Proteome of cultured mouse primary brown adipocytes treated with control siRNA (rows 1–259 of 6222)

Primary brown adipocytes from mice were cultured and transfected with a scrambled, non-targeting siRNA. They serve as controls for knockdown of Lrrc58, a proposed regulator of cysteine dioxygenase. Brown adipocytes are thermogenic fat cells rich in mitochondria and in lipid-handling enzymes.

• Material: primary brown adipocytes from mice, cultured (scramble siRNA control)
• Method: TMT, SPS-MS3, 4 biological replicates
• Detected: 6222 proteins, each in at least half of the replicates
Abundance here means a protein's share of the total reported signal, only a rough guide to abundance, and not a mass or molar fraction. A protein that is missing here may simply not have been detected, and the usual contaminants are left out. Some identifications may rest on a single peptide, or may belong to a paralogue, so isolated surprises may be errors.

1. Fabp4, Fatty acid-binding protein, adipocyte: 0.66%
2. Ahnak, AHNAK nucleoprotein (desmoyokin): 0.56%
3. Fasn, Fatty acid synthase: 0.41%
4. Hspd1, 60 kDa heat shock protein, mitochondrial: 0.4%
5. Acsl1, Long-chain-fatty-acid--CoA ligase 1: 0.35%
6. Hspa9, Stress-70 protein, mitochondrial: 0.33%
7. Pgk1, Phosphoglycerate kinase 1: 0.32%
8. Pc, Pyruvate carboxylase, mitochondrial: 0.31%
9. Hadha, Trifunctional enzyme subunit alpha, mitochondrial: 0.3%
10. Dync1h1, Cytoplasmic dynein 1 heavy chain 1: 0.29%
11. Pkm, Pyruvate kinase PKM: 0.28%
12. Gapdh, Glyceraldehyde-3-phosphate dehydrogenase: 0.27%
13. Col6a3, Collagen, type VI, alpha 3: 0.27%
14. Hspa8, Heat shock cognate 71 kDa protein: 0.24%
15. Plin4, Perilipin-4: 0.24%
16. Mdh2, Malate dehydrogenase, mitochondrial: 0.24%
17. Acly, ATP-citrate synthase: 0.24%
18. Myh9, Myosin-9: 0.24%
19. Acaa2, 3-ketoacyl-CoA thiolase, mitochondrial: 0.23%
20. Aco2, Aconitate hydratase, mitochondrial: 0.23%
21. Acadvl, Very long-chain specific acyl-CoA dehydrogenase, mitochondrial: 0.23%
22. Vcl, Vinculin: 0.22%
23. Eef1a1, Elongation factor 1-alpha 1: 0.22%
24. Hadhb, Trifunctional enzyme subunit beta, mitochondrial: 0.21%
25. Acadl, Long-chain specific acyl-CoA dehydrogenase, mitochondrial: 0.21%
26. Eno1, Alpha-enolase: 0.21%
27. Sptbn1, Spectrin beta chain, non-erythrocytic 1: 0.21%
28. Acta2, Actin, aortic smooth muscle: 0.21%
29. Hspa5, Endoplasmic reticulum chaperone BiP: 0.2%
30. Idh3b, Isocitrate dehydrogenase: 0.2%
31. Atp5f1a, ATP synthase F(1) complex subunit alpha, mitochondrial: 0.2%
32. Plec, Plectin: 0.2%
33. Aldoa, Fructose-bisphosphate aldolase: 0.19%
34. Ogdh, 2-oxoglutarate dehydrogenase complex component E1: 0.19%
35. Idh3a, Isocitrate dehydrogenase [NAD] subunit alpha, mitochondrial: 0.19%
36. Eef2, Elongation factor 2: 0.19%
37. Acaca, Acetyl-CoA carboxylase 1: 0.18%
38. Sptan1, Spectrin alpha chain, non-erythrocytic 1: 0.18%
39. Sucla2, Succinate--CoA ligase [ADP-forming] subunit beta, mitochondrial: 0.18%
40. Gpd1, Glycerol-3-phosphate dehydrogenase [NAD(+)], cytoplasmic: 0.18%
41. Hsp90aa1, Heat shock protein HSP 90-alpha: 0.18%
42. Lrpprc, Leucine-rich PPR motif-containing protein, mitochondrial: 0.18%
43. Flna, Filamin-A: 0.17%
44. Eprs1, Bifunctional glutamate/proline--tRNA ligase: 0.17%
45. Fabp5, Fatty acid-binding protein 5: 0.16%
46. Sdha, Succinate dehydrogenase [ubiquinone] flavoprotein subunit, mitochondrial: 0.16%
47. Tln1, Talin-1: 0.16%
48. Lonp1, Lon protease homolog, mitochondrial: 0.16%
49. Tuba1b, Tubulin alpha-1B chain: 0.16%
50. Atp5f1b, ATP synthase F(1) complex catalytic subunit beta, mitochondrial: 0.16%
51. Vwa8, von Willebrand factor A domain-containing protein 8: 0.15%
52. Ldha, L-lactate dehydrogenase A chain: 0.15%
53. Flnb, Filamin-B: 0.15%
54. Idh1, Isocitrate dehydrogenase [NADP] cytoplasmic: 0.15%
55. Cltc, Clathrin heavy chain 1: 0.15%
56. Fh, Fumarate hydratase, mitochondrial: 0.15%
57. Cs, Citrate synthase, mitochondrial: 0.14%
58. Vps13c, Intermembrane lipid transfer protein VPS13C: 0.14%
59. Flnc, Filamin-C: 0.14%
60. Acacb, Acetyl-CoA carboxylase 2: 0.14%
61. Pgam1, Phosphoglycerate mutase 1: 0.14%
62. Hk2, Hexokinase-2: 0.14%
63. Gcn1, Stalled ribosome sensor GCN1: 0.14%
64. Iqgap1, Ras GTPase-activating-like protein IQGAP1: 0.14%
65. Me1, NADP-dependent malic enzyme: 0.14%
66. Macf1, Microtubule-actin cross-linking factor 1: 0.14%
67. Hspg2, Basement membrane-specific heparan sulfate proteoglycan core protein: 0.14%
68. Anxa2, Annexin A2: 0.13%
69. Gpi, Glucose-6-phosphate isomerase: 0.13%
70. Tkt, Transketolase: 0.13%
71. Hsp90b1, Endoplasmin: 0.13%
72. Lgals1, Galectin-1: 0.13%
73. Golgb1, Golgi autoantigen, golgin subfamily b, macrogolgin 1: 0.13%
74. Serpinh1, Serpin H1: 0.13%
75. Pgm1, Phosphoglucomutase-1: 0.12%
76. Fn1, Fibronectin: 0.12%
77. Immt, MICOS complex subunit Mic60: 0.12%
78. Anxa6, Annexin: 0.12%
79. Calr, Calreticulin: 0.12%
80. Ehd2, EH domain-containing protein 2: 0.12%
81. Uba1, Ubiquitin-like modifier-activating enzyme 1: 0.12%
82. Taldo1, Transaldolase: 0.12%
83. Prdx1, Peroxiredoxin-1: 0.12%
84. Tufm, Elongation factor Tu, mitochondrial: 0.12%
85. Copa, Coatomer subunit alpha: 0.12%
86. Hspa4, Heat shock 70 kDa protein 4: 0.12%
87. Aldh1a7, Aldehyde dehydrogenase, cytosolic 1: 0.12%
88. Actn4, Alpha-actinin-4: 0.12%
89. Hdlbp, Vigilin: 0.12%
90. Ubr4, E3 ubiquitin-protein ligase UBR4: 0.12%
91. Ncl, Nucleolin: 0.11%
92. Tpp2, Tripeptidyl-peptidase 2: 0.11%
93. Pdhb, Pyruvate dehydrogenase E1 component subunit beta, mitochondrial: 0.11%
94. Aldh6a1, Methylmalonate-semialdehyde/malonate-semialdehyde dehydrogenase [acylating], mitochondrial: 0.11%
95. Suclg1, Succinate--CoA ligase [ADP/GDP-forming] subunit alpha, mitochondrial: 0.11%
96. Glud1, Glutamate dehydrogenase 1, mitochondrial: 0.11%
97. Pdia4, Protein disulfide-isomerase A4: 0.11%
98. Ranbp2, E3 SUMO-protein ligase RanBP2: 0.11%
99. Stip1, Stress-induced-phosphoprotein 1: 0.11%
100. Pdha1, Pyruvate dehydrogenase E1 component subunit alpha, somatic form, mitochondrial: 0.11%
101. Tpr, Nucleoprotein TPR: 0.11%
102. Ephx2, Bifunctional epoxide hydrolase 2: 0.11%
103. Cluh, Clustered mitochondria protein homolog: 0.11%
104. Utrn, Utrophin: 0.11%
105. Eif3a, Eukaryotic translation initiation factor 3 subunit A: 0.11%
106. Slc25a4, ADP/ATP translocase 1: 0.11%
107. Gfm1, Elongation factor G, mitochondrial: 0.11%
108. Etfa, Electron transfer flavoprotein subunit alpha, mitochondrial: 0.11%
109. H4c1, Histone H4: 0.1%
110. Lipe, Hormone-sensitive lipase: 0.1%
111. Myh10, Myosin-10: 0.1%
112. Rrbp1, Ribosome-binding protein 1: 0.1%
113. Ndufs1, NADH-ubiquinone oxidoreductase 75 kDa subunit, mitochondrial: 0.1%
114. Cad, Multifunctional protein CAD: 0.1%
115. Psmd2, 26S proteasome non-ATPase regulatory subunit 2: 0.1%
116. Canx, Calnexin: 0.1%
117. Plin1, Perilipin-1: 0.1%
118. Usp9x, Ubiquitin carboxyl-terminal hydrolase 9X: 0.1%
119. P4hb, Protein disulfide-isomerase: 0.099%
120. Map1b, Microtubule-associated protein 1B: 0.098%
121. Acads, Short-chain specific acyl-CoA dehydrogenase, mitochondrial: 0.098%
122. Aars1, Alanine--tRNA ligase, cytoplasmic: 0.098%
123. Eif4g1, Eukaryotic translation initiation factor 4 gamma 1: 0.097%
124. Tubb3, Tubulin beta-3 chain: 0.097%
125. Letm1, Mitochondrial proton/calcium exchanger protein: 0.096%
126. Cct8, T-complex protein 1 subunit theta: 0.094%
127. Slc25a5, ADP/ATP translocase 2: 0.094%
128. Etfb, Electron transfer flavoprotein subunit beta: 0.093%
129. Hsp90ab1, Heat shock protein HSP 90-beta: 0.093%
130. Ero1a, ERO1-like protein alpha: 0.092%
131. Aldh2, Aldehyde dehydrogenase, mitochondrial: 0.091%
132. Aifm1, Apoptosis-inducing factor 1, mitochondrial: 0.091%
133. Snrnp200, U5 small nuclear ribonucleoprotein 200 kDa helicase: 0.09%
134. Agl, Amylo-1,6-glucosidase, 4-alpha-glucanotransferase: 0.09%
135. Sdhb, Succinate dehydrogenase [ubiquinone] iron-sulfur subunit, mitochondrial: 0.09%
136. Atp2a2, Sarcoplasmic/endoplasmic reticulum calcium ATPase 2: 0.09%
137. Prpf8, Pre-mRNA-processing-splicing factor 8: 0.089%
138. Cavin2, Caveolae-associated protein 2: 0.089%
139. Vim, Vimentin: 0.089%
140. Map4, Microtubule-associated protein 4: 0.089%
141. Pdia3, Protein disulfide-isomerase A3: 0.089%
142. Crat, Carnitine O-acetyltransferase: 0.088%
143. Pfkp, ATP-dependent 6-phosphofructokinase, platelet type: 0.088%
144. Ywhae, 14-3-3 protein epsilon: 0.088%
145. Lars1, Leucine--tRNA ligase, cytoplasmic: 0.088%
146. Hsdl2, Hydroxysteroid dehydrogenase-like protein 2: 0.088%
147. Oxct1, Succinyl-CoA:3-ketoacid coenzyme A transferase 1, mitochondrial: 0.087%
148. Ppa1, Inorganic pyrophosphatase: 0.087%
149. Eci1, Enoyl-CoA delta isomerase 1, mitochondrial: 0.087%
150. Ganab, Neutral alpha-glucosidase AB: 0.087%
151. Scp2, Sterol carrier protein 2: 0.086%
152. Dld, Dihydrolipoyl dehydrogenase, mitochondrial: 0.086%
153. Etfdh, Electron transfer flavoprotein-ubiquinone oxidoreductase, mitochondrial: 0.086%
154. Rnf213, E3 ubiquitin-protein ligase RNF213: 0.085%
155. Rps3, Small ribosomal subunit protein uS3: 0.085%
156. Copb1, Coatomer subunit beta: 0.085%
157. Plaa, Phospholipase A-2-activating protein: 0.085%
158. Aldh18a1, Delta-1-pyrroline-5-carboxylate synthase: 0.085%
159. Epb41l2, Band 4.1-like protein 2: 0.084%
160. Hist1h2bp, Histone H2B type 1-P: 0.084%
161. Serpinb6, Serpin B6: 0.084%
162. Pitrm1, Presequence protease, mitochondrial: 0.083%
163. Ddx1, ATP-dependent RNA helicase DDX1: 0.083%
164. Dlat, Dihydrolipoyllysine-residue acetyltransferase component of pyruvate dehydrogenase complex, mitochondrial: 0.083%
165. Acadm, Medium-chain specific acyl-CoA dehydrogenase, mitochondrial: 0.083%
166. Dnm2, Dynamin-2: 0.082%
167. Ddx3x, ATP-dependent RNA helicase DDX3X: 0.082%
168. Vcp, Transitional endoplasmic reticulum ATPase: 0.081%
169. Uggt1, UDP-glucose:glycoprotein glucosyltransferase 1: 0.081%
170. Lrp1, Prolow-density lipoprotein receptor-related protein 1: 0.081%
171. G6pdx, Glucose-6-phosphate 1-dehydrogenase X: 0.08%
172. Bcap31, B-cell receptor-associated protein 31: 0.08%
173. Aco1, Cytoplasmic aconitate hydratase: 0.08%
174. Uqcrc2, Cytochrome b-c1 complex subunit 2, mitochondrial: 0.08%
175. Dnajc13, DnaJ heat shock protein family (Hsp40) member C13: 0.078%
176. Prep, Prolyl endopeptidase: 0.078%
177. Cavin1, Caveolae-associated protein 1: 0.078%
178. Psmd1, 26S proteasome non-ATPase regulatory subunit 1: 0.077%
179. Acat1, Acetyl-CoA acetyltransferase, mitochondrial: 0.077%
180. Thbs1, Thrombospondin-1: 0.077%
181. Mmut, Methylmalonyl-CoA mutase, mitochondrial: 0.077%
182. Pcca, Propionyl-CoA carboxylase alpha chain, mitochondrial: 0.077%
183. Eif3b, Eukaryotic translation initiation factor 3 subunit B: 0.077%
184. Akap12, A-kinase anchor protein 12: 0.077%
185. Ddb1, DNA damage-binding protein 1: 0.076%
186. Dars1, Aspartate--tRNA ligase, cytoplasmic: 0.076%
187. Gpd2, Glycerol-3-phosphate dehydrogenase, mitochondrial: 0.076%
188. Echs1, Enoyl-CoA hydratase, mitochondrial: 0.076%
189. Psmd3, 26S proteasome non-ATPase regulatory subunit 3: 0.076%
190. Anxa5, Annexin A5: 0.075%
191. Pfkl, ATP-dependent 6-phosphofructokinase, liver type: 0.075%
192. Cand1, Cullin-associated NEDD8-dissociated protein 1: 0.075%
193. Hnrnpu, Heterogeneous nuclear ribonucleoprotein U: 0.075%
194. Iars1, Isoleucine--tRNA ligase, cytoplasmic: 0.074%
195. Eea1, Early endosome antigen 1: 0.074%
196. Myo1c, Unconventional myosin-Ic: 0.074%
197. Cct5, T-complex protein 1 subunit epsilon: 0.074%
198. Pgd, 6-phosphogluconate dehydrogenase, decarboxylating: 0.073%
199. Eif4g2, Eukaryotic translation initiation factor 4 gamma 2: 0.073%
200. Opa1, Dynamin-like GTPase OPA1, mitochondrial: 0.073%
201. Q91V76, Ester hydrolase C11orf54 homolog: 0.073%
202. Eif5b, Eukaryotic translation initiation factor 5B: 0.073%
203. Kif5b, Kinesin-1 heavy chain: 0.073%
204. Rpl19, Large ribosomal subunit protein eL19: 0.072%
205. Cct3, T-complex protein 1 subunit gamma: 0.072%
206. Gdi2, Rab GDP dissociation inhibitor beta: 0.071%
207. Acaa1a, 3-ketoacyl-CoA thiolase A, peroxisomal: 0.071%
208. Yars1, Tyrosine--tRNA ligase, cytoplasmic: 0.071%
209. Oat, Ornithine aminotransferase, mitochondrial: 0.07%
210. Pck2, Phosphoenolpyruvate carboxykinase [GTP], mitochondrial: 0.07%
211. Dlst, Dihydrolipoyllysine-residue succinyltransferase component of 2-oxoglutarate dehydrogenase complex, mitochondrial: 0.07%
212. Vdac2, Non-selective voltage-gated ion channel VDAC2: 0.07%
213. Ap2b1, AP-2 complex subunit beta: 0.07%
214. Igf2r, Cation-independent mannose-6-phosphate receptor: 0.07%
215. Rpl10a, Large ribosomal subunit protein uL1: 0.07%
216. Copg1, Coatomer subunit gamma-1: 0.07%
217. Ak2, Adenylate kinase 2, mitochondrial: 0.069%
218. Ckap4, Cytoskeleton-associated protein 4: 0.069%
219. Sacm1l, Phosphatidylinositol-3-phosphatase SAC1: 0.069%
220. Gars1, Glycine--tRNA ligase: 0.069%
221. Lmna, Prelamin-A/C: 0.069%
222. Cat, Catalase: 0.069%
223. Bcat2, Branched-chain-amino-acid aminotransferase, mitochondrial: 0.068%
224. Eef1g, Elongation factor 1-gamma: 0.068%
225. Dnm1l, Dynamin-1-like protein: 0.068%
226. Eif2s2, Eukaryotic translation initiation factor 2 subunit 2: 0.068%
227. Ppia, Peptidyl-prolyl cis-trans isomerase A: 0.067%
228. Rps6ka3, Ribosomal protein S6 kinase alpha-3: 0.067%
229. Tln2, Talin-2: 0.067%
230. Vdac1, Non-selective voltage-gated ion channel VDAC1: 0.067%
231. Ktn1, Kinectin: 0.066%
232. Afg3l2, Mitochondrial inner membrane m-AAA protease component AFG3L2: 0.066%
233. Apmap, Adipocyte plasma membrane-associated protein: 0.066%
234. Hk1, Hexokinase-1: 0.066%
235. Lamb1, Laminin subunit beta-1: 0.066%
236. Rpl5, Large ribosomal subunit protein uL18: 0.066%
237. Cycs, Cytochrome c, somatic: 0.066%
238. Trap1, Heat shock protein 75 kDa, mitochondrial: 0.066%
239. Mdh1, Malate dehydrogenase, cytoplasmic: 0.066%
240. Hnrnpul2, Heterogeneous nuclear ribonucleoprotein U-like protein 2: 0.066%
241. Oplah, 5-oxoprolinase: 0.065%
242. Por, NADPH--cytochrome P450 reductase: 0.065%
243. Stat1, Signal transducer and activator of transcription: 0.065%
244. Copb2, Coatomer subunit beta': 0.065%
245. Npepps, Puromycin-sensitive aminopeptidase: 0.065%
246. Csde1, Cold shock domain-containing protein E1: 0.065%
247. Huwe1, E3 ubiquitin-protein ligase HUWE1: 0.064%
248. Nampt, Nicotinamide phosphoribosyltransferase: 0.064%
249. Sf3b1, Splicing factor 3B subunit 1: 0.064%
250. Hyou1, Hypoxia up-regulated protein 1: 0.064%
251. Asns, Asparagine synthetase [glutamine-hydrolyzing]: 0.064%
252. Dhx9, ATP-dependent RNA helicase A: 0.064%
253. Top2b, DNA topoisomerase 2-beta: 0.063%
254. Cct6a, T-complex protein 1 subunit zeta: 0.063%
255. Mthfd1, C-1-tetrahydrofolate synthase, cytoplasmic: 0.063%
256. Rps3a, Small ribosomal subunit protein eS1: 0.063%
257. Parp1, Poly [ADP-ribose] polymerase: 0.063%
258. Mia3, Transport and Golgi organization protein 1 homolog: 0.062%
259. Clpx, ATP-dependent clpX-like chaperone, mitochondrial: 0.062%

Fatty acid-binding protein 4, fatty acid synthase, acyl-CoA synthetase 1, perilipin-4 and glycerol-3-phosphate dehydrogenase rank high, as expected for lipid-laden adipocytes. Many mitochondrial beta-oxidation and TCA-cycle enzymes are also near the top. The four replicates are separate cultures, not separate mice.